## Arabidopsis thaliana TTG1 Protein TRANSPARENT TESTA GLABRA 1

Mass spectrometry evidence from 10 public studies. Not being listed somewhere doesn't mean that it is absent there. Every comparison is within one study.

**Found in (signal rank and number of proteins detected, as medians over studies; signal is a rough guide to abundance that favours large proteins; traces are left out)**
shoot  #1800 of 6000 (3 studies, 1700 to 3100)
seedling  #2900 of 5800 (5 studies, 2700 to 3500)
root  #4000 of 6600 (3 studies, 1400 to 4100)
whole plant  #5200 of 7600 (2 studies, 3200 to 7100)

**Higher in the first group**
Arabidopsis thaliana Col-0 plants; carbon starvation vs control with carbon: 1.6-fold (n=4)
Arabidopsis thaliana plants; carbon starvation vs control with carbon, in atg8 nine-gene mutant: 2.9-fold (n=4)

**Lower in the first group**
Arabidopsis thaliana Col-0 plants; nitrogen starvation vs control with nitrogen: 2.9-fold (n=4)